Oryctolagus cuniculus C9, Complement component C9

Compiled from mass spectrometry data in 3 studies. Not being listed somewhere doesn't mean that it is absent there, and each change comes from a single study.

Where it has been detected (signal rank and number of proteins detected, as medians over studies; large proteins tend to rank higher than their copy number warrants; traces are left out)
heart left ventricle: no. 450 of 4300 (1 study)
seminal plasma: no. 240 of 390 (1 study)

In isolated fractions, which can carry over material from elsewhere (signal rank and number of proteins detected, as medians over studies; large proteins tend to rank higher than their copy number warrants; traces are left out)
blood serum, depleted of abundant proteins: no. 43 of 310 (1 study)
blood serum, depleted of abundant proteins (Oryctolagus cuniculus with Schistosoma japonicum): no. 46 of 280 (1 study)